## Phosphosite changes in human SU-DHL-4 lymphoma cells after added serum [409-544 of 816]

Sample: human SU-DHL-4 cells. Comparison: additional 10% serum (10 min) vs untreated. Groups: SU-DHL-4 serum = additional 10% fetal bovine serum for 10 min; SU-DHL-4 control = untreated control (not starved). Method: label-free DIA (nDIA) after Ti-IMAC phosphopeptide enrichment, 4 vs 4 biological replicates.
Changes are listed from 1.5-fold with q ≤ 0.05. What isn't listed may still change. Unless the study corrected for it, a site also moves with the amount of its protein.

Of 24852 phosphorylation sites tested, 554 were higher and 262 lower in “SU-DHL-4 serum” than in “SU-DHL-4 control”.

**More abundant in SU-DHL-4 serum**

| gene name | site | accession | protein | fold change | same direction in |
| --- | --- | --- | --- | --- | --- |
| BOD1L1 | T658 | Q8NFC6 | Biorientation of chromosomes in cell division protein 1-like 1 | 7.7-fold | 4/4 |
| RREB1 | S180 | Q92766 | Ras-responsive element-binding protein 1 | 7.7-fold | 4/4 |
| TRIM33 | S727 | Q9UPN9 | E3 ubiquitin-protein ligase TRIM33 | 7.6-fold | 4/4 |
| CHAMP1 | S131 | Q96JM3 | Chromosome alignment-maintaining phosphoprotein 1 | 7.6-fold | 4/4 |
| FXR1 | S420 | P51114 | RNA-binding protein FXR1 | 7.4-fold | 4/4 |
| MPHOSPH8 | S126 | Q99549 | M-phase phosphoprotein 8 | 7.3-fold | 4/4 |
| USP11 | S733 | P51784 | Ubiquitin carboxyl-terminal hydrolase 11 | 7.3-fold | 4/4 |
| CARMIL2 | S1157 | Q6F5E8 | Capping protein, Arp2/3 and myosin-I linker protein 2 | 7.2-fold | 4/4 |
| PRKACB | S54 | P22694 | cAMP-dependent protein kinase catalytic subunit beta | 7.2-fold | 4/4 |
| VAMP8 | S5 | Q9BV40 | Vesicle-associated membrane protein 8 | 7.1-fold | 4/4 |
| RBBP8 | S539 | Q99708 | DNA endonuclease RBBP8 | 7.1-fold | 4/4 |
| NMD3 | T433 | Q96D46 | 60S ribosomal export protein NMD3 | 7-fold | 4/4 |
| NOP56 | S569 | O00567 | Nucleolar protein 56 | 7-fold | 4/4 |
| JMJD1C | S320 | Q15652 | Probable JmjC domain-containing histone demethylation protein 2C | 7-fold | 4/4 |
| PLEKHA3 | Y243 | Q9HB20 | Pleckstrin homology domain-containing family A member 3 | 7-fold | 4/4 |
| TJP2 | S1159 | Q9UDY2 | Tight junction protein 2 | 7-fold | 4/4 |
| PPFIA1 | S242 | Q13136 | Liprin-alpha-1 | 6.9-fold | 4/4 |
| FXR1 | S406 | P51114 | RNA-binding protein FXR1 | 6.9-fold | 4/4 |
| CCDC69 | T287 | A6NI79 | Coiled-coil domain-containing protein 69 | 6.8-fold | 4/4 |
| SLC9A7 | S573 | Q96T83 | Sodium/hydrogen exchanger 7 | 6.8-fold | 4/4 |
| EZR | Y116 | P15311 | Ezrin | 6.7-fold | 4/4 |
| ZBTB2 | S435 | Q8N680 | Zinc finger and BTB domain-containing protein 2 | 6.6-fold | 4/4 |
| MCM5 | T385 | P33992 | DNA replication licensing factor MCM5 | 6.6-fold | 4/4 |
| C2CD5 | T314 | Q86YS7 | C2 domain-containing protein 5 | 6.3-fold | 4/4 |
| RUBCNL | S23 | Q9H714 | Protein associated with UVRAG as autophagy enhancer | 6.2-fold | 4/4 |
| ARFGEF2 | S1525 | Q9Y6D5 | Brefeldin A-inhibited guanine nucleotide-exchange protein 2 | 6.2-fold | 4/4 |
| CCDC92 | S211 | Q53HC0 | Coiled-coil domain-containing protein 92 | 6.1-fold | 4/4 |
| PLK4 | S421 | O00444 | Serine/threonine-protein kinase PLK4 | 6.1-fold | 4/4 |
| PPP1R2 | S20 | P41236 | Protein phosphatase inhibitor 2 | 6-fold | 4/4 |
| NCOR1 | S88 | O75376 | Nuclear receptor corepressor 1 | 6-fold | 4/4 |
| PNN | S458 | Q9H307 | Pinin | 6-fold | 4/4 |
| MAP9 | S79 | Q49MG5 | Microtubule-associated protein 9 | 6-fold | 4/4 |
| HNRNPD | S82 | Q14103 | Heterogeneous nuclear ribonucleoprotein D0 | 5.9-fold | 4/4 |
| CNTRL | S1647 | Q7Z7A1 | Centriolin | 5.6-fold | 4/4 |
| RC3H2 | S1119 | Q9HBD1 | Roquin-2 | 5.6-fold | 4/4 |
| IBTK | S1004 | Q9P2D0 | Inhibitor of Bruton tyrosine kinase | 5.5-fold | 4/4 |
| TAF9 | S149 | Q16594 | Transcription initiation factor TFIID subunit 9 | 5.5-fold | 4/4 |
| SCAP | S904 | Q12770 | Sterol regulatory element-binding protein cleavage-activating protein | 5.5-fold | 4/4 |
| BCLAF1 | S183 | Q9NYF8 | Bcl-2-associated transcription factor 1 | 5.4-fold | 4/4 |
| ZNF280D | S806 | Q6N043 | Zinc finger protein 280D | 5.4-fold | 4/4 |
| PGAM1 | S23 | P18669 | Phosphoglycerate mutase 1 | 5.4-fold | 4/4 |
| SNN | S49 | O75324 | Stannin | 5.4-fold | 4/4 |
| NPAT | S641 | Q14207 | Protein NPAT | 5.3-fold | 4/4 |
| PLIN3 | S2 | O60664 | Perilipin-3 | 5.3-fold | 4/4 |
| PRDM10 | S424 | Q9NQV6 | PR domain zinc finger protein 10 | 5.3-fold | 4/4 |
| PRKCI | Y219 | P41743 | Protein kinase C iota type | 5.3-fold | 4/4 |
| VPS4A | S97 | Q9UN37 | Vacuolar protein sorting-associated protein 4A | 5.3-fold | 4/4 |
| ZBTB5 | S208 | O15062 | Zinc finger and BTB domain-containing protein 5 | 5.2-fold | 4/4 |
| ZC3H15 | S381 | Q8WU90 | Zinc finger CCCH domain-containing protein 15 | 5.2-fold | 4/4 |
| ATF7 | T326 | P17544 | Cyclic AMP-dependent transcription factor ATF-7 | 5.2-fold | 4/4 |
| TRPM7 | T555 | Q96QT4 | Transient receptor potential cation channel subfamily M member 7 | 5-fold | 4/4 |
| DST | S7513 | Q03001 | Dystonin | 5-fold | 4/4 |
| FXR2 | S410 | P51116 | RNA-binding protein FXR2 | 5-fold | 4/4 |
| EIF4EBP2 | S65 | Q13542 | Eukaryotic translation initiation factor 4E-binding protein 2 | 5-fold | 4/4 |
| UBXN7 | S280 | O94888 | UBX domain-containing protein 7 | 5-fold | 4/4 |
| DENND1C | S715 | Q8IV53 | DENN domain-containing protein 1C | 4.9-fold | 4/4 |
| MORC2 | S856 | Q9Y6X9 | ATPase MORC2 | 4.9-fold | 4/4 |
| CXCR5 | S359 | P32302 | C-X-C chemokine receptor type 5 | 4.9-fold | 4/4 |
| MAST3 | S348 | O60307 | Microtubule-associated serine/threonine-protein kinase 3 | 4.9-fold | 4/4 |
| DDX17 | S571 | Q92841 | Probable ATP-dependent RNA helicase DDX17 | 4.8-fold | 4/4 |
| CHMP4B | S223 | Q9H444 | Charged multivesicular body protein 4b | 4.8-fold | 4/4 |
| PELP1 | S734 | Q8IZL8 | Proline-, glutamic acid- and leucine-rich protein 1 | 4.8-fold | 4/4 |
| BUB1 | S563 | O43683 | Mitotic checkpoint serine/threonine-protein kinase BUB1 | 4.8-fold | 4/4 |
| DGCR8 | T371 | Q8WYQ5 | Microprocessor complex subunit DGCR8 | 4.8-fold | 4/4 |
| CLASP2 | S1029 | O75122 | CLIP-associating protein 2 | 4.7-fold | 4/4 |
| RNF144B | S169 | Q7Z419 | E3 ubiquitin-protein ligase RNF144B | 4.7-fold | 4/4 |
| RASAL3 | S228 | Q86YV0 | RAS protein activator like-3 | 4.6-fold | 4/4 |
| CHD1L | S628 | Q86WJ1 | Chromodomain-helicase-DNA-binding protein 1-like | 4.6-fold | 4/4 |
| BRWD1 | S2131 | Q9NSI6 | Bromodomain and WD repeat-containing protein 1 | 4.6-fold | 4/4 |
| FOXP4 | S291 | Q8IVH2 | Forkhead box protein P4 | 4.5-fold | 4/4 |
| USP11 | S952 | P51784 | Ubiquitin carboxyl-terminal hydrolase 11 | 4.5-fold | 4/4 |
| WDHD1 | S1041 | O75717 | WD repeat and HMG-box DNA-binding protein 1 | 4.5-fold | 4/4 |
| GABPA | S303 | Q06546 | GA-binding protein alpha chain | 4.5-fold | 4/4 |
| AHCTF1 | S1295 | Q8WYP5 | Protein ELYS | 4.5-fold | 4/4 |
| SUPT6H | S1525 | Q7KZ85 | Transcription elongation factor SPT6 | 4.4-fold | 4/4 |
| CLASP2 | S8 | O75122 | CLIP-associating protein 2 | 4.3-fold | 4/4 |
| PTPN12 | S673 | Q05209 | Tyrosine-protein phosphatase non-receptor type 12 | 4.3-fold | 4/4 |
| SH3KBP1 | T473 | Q96B97 | SH3 domain-containing kinase-binding protein 1 | 4.3-fold | 4/4 |

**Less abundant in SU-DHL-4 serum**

| gene | site | accession | protein | fold change | same direction in |
| --- | --- | --- | --- | --- | --- |
| MAST2 | S1337 | Q6P0Q8 | Microtubule-associated serine/threonine-protein kinase 2 | 2.4-fold | 4/4 |
| ZC3H13 | S1056 | Q5T200 | Zinc finger CCCH domain-containing protein 13 | 2.3-fold | 4/4 |
| CIC | S1811 | Q96RK0 | Protein capicua homolog | 2.3-fold | 4/4 |
| CACTIN | S489 | Q8WUQ7 | Splicing factor Cactin | 2.3-fold | 4/4 |
| MPRIP | S292 | Q6WCQ1 | Myosin phosphatase Rho-interacting protein | 2.3-fold | 4/4 |
| GPATCH2 | S129 | Q9NW75 | G patch domain-containing protein 2 | 2.2-fold | 4/4 |
| FAM193A | S642 | P78312 | Protein FAM193A | 2.2-fold | 4/4 |
| PRRC2C | S924 | Q9Y520 | Protein PRRC2C | 2.2-fold | 4/4 |
| CD84 | Y341 | Q9UIB8 | SLAM family member 5 | 2.1-fold | 4/4 |
| PDCD4 | S313 | Q53EL6 | Programmed cell death protein 4 | 2.1-fold | 4/4 |
| BCR | S215 | P11274 | Breakpoint cluster region protein | 2.1-fold | 4/4 |
| SEC22B | S137 | O75396 | Vesicle-trafficking protein SEC22b | 2.1-fold | 4/4 |
| ZNF575 | S49 | Q86XF7 | Zinc finger protein 575 | 2.1-fold | 4/4 |
| RAB11FIP4 | S527 | Q86YS3 | Rab11 family-interacting protein 4 | 2-fold | 4/4 |
| LMO7 | S960 | Q8WWI1 | LIM domain only protein 7 | 2-fold | 4/4 |
| NOL4L | S130 | Q96MY1 | Nucleolar protein 4-like | 2-fold | 4/4 |
| MARK2 | S380 | Q7KZI7 | Serine/threonine-protein kinase MARK2 | 2-fold | 4/4 |
| GPBP1L1 | T301 | Q9HC44 | Vasculin-like protein 1 | 2-fold | 4/4 |
| SIPA1 | T962 | Q96FS4 | Signal-induced proliferation-associated protein 1 | 1.9-fold | 4/4 |
| NAA30 | S152 | Q147X3 | N-alpha-acetyltransferase 30 | 1.9-fold | 4/4 |
| WWC3 | S566 | Q9ULE0 | Protein WWC3 | 1.9-fold | 4/4 |
| MIER1 | S488 | Q8N108 | Mesoderm induction early response protein 1 | 1.9-fold | 4/4 |
| BCL2L11 | S118 | O43521 | Bcl-2-like protein 11 | 1.9-fold | 4/4 |
| PLEKHG2 | S482 | Q9H7P9 | Pleckstrin homology domain-containing family G member 2 | 1.9-fold | 4/4 |
| UBE2O | S515 | Q9C0C9 | (E3-independent) E2 ubiquitin-conjugating enzyme | 1.8-fold | 4/4 |
| AKAP13 | S1507 | Q12802 | A-kinase anchor protein 13 | 1.8-fold | 4/4 |
| SMAD3 | T8 | P84022 | Mothers against decapentaplegic homolog 3 | 1.8-fold | 4/4 |
| USP8 | S153 | P40818 | Ubiquitin carboxyl-terminal hydrolase 8 | 1.8-fold | 4/4 |
| TBC1D1 | S503 | Q86TI0 | TBC1 domain family member 1 | 1.8-fold | 4/4 |
| ADGRE5 | S831 | P48960 | Adhesion G protein-coupled receptor E5 | 1.8-fold | 4/4 |
| RRP7A | S19 | Q9Y3A4 | Ribosomal RNA-processing protein 7 homolog A | 1.8-fold | 4/4 |
| URI1 | S372 | O94763 | Unconventional prefoldin RPB5 interactor 1 | 1.8-fold | 4/4 |
| FCHO2 | S403 | Q0JRZ9 | F-BAR domain only protein 2 | 1.8-fold | 4/4 |
| HIRA | S538 | P54198 | Protein HIRA | 1.8-fold | 4/4 |
| INCENP | S275 | Q9NQS7 | Inner centromere protein | 1.7-fold | 4/4 |
| SHARPIN | S165 | Q9H0F6 | Sharpin | 1.7-fold | 4/4 |
| PCNT | S44 | O95613 | Pericentrin | 1.7-fold | 4/4 |
| SLC9A7 | S695 | Q96T83 | Sodium/hydrogen exchanger 7 | 1.7-fold | 4/4 |
| ANKRD27 | T1023 | Q96NW4 | Ankyrin repeat domain-containing protein 27 | 1.6-fold | 4/4 |
| HMCES | S309 | Q96FZ2 | Abasic site processing protein HMCES | 1.6-fold | 4/4 |
| BAZ2A | S1184 | Q9UIF9 | Bromodomain adjacent to zinc finger domain protein 2A | 1.6-fold | 4/4 |
| CUL4B | S95 | Q13620 | Cullin-4B | 1.6-fold | 4/4 |
| PLEC | S4386 | Q15149 | Plectin | 1.6-fold | 4/4 |
| DENND5A | S851 | Q6IQ26 | DENN domain-containing protein 5A | 1.6-fold | 4/4 |
| PTK2 | S843 | Q05397 | Focal adhesion kinase 1 | 1.6-fold | 4/4 |
| SLC41A3 | S13 | Q96GZ6 | Solute carrier family 41 member 3 | 1.6-fold | 4/4 |
| RASGRP2 | S116 | Q7LDG7 | RAS guanyl-releasing protein 2 | 1.6-fold | 4/4 |
| SRRM2 | S1694 | Q9UQ35 | Serine/arginine repetitive matrix protein 2 | 1.6-fold | 4/4 |
| DOCK8 | S451 | Q8NF50 | Dedicator of cytokinesis protein 8 | 1.6-fold | 4/4 |
| PLCG1 | S1233 | P19174 | 1-phosphatidylinositol 4,5-bisphosphate phosphodiesterase gamma-1 | 1.6-fold | 4/4 |
| SMAD2 | T8 | Q15796 | Mothers against decapentaplegic homolog 2 | 1.6-fold | 4/4 |
| ZNF609 | S1055 | O15014 | Zinc finger protein 609 | 1.5-fold | 4/4 |
| GTF2F1 | S433 | P35269 | General transcription factor IIF subunit 1 | 1.5-fold | 4/4 |
| KANK2 | S540 | Q63ZY3 | KN motif and ankyrin repeat domain-containing protein 2 | 1.5-fold | 4/4 |
| FOXO1 | S432 | Q12778 | Forkhead box protein O1 | 1.5-fold | 4/4 |
| RAB11FIP1 | S435 | Q6WKZ4 | Rab11 family-interacting protein 1 | 1.5-fold | 4/4 |
| STAMBPL1 | S242 | Q96FJ0 | AMSH-like protease | 1.5-fold | 4/4 |
| RIF1 | S2196 | Q5UIP0 | Telomere-associated protein RIF1 | 1.5-fold | 4/4 |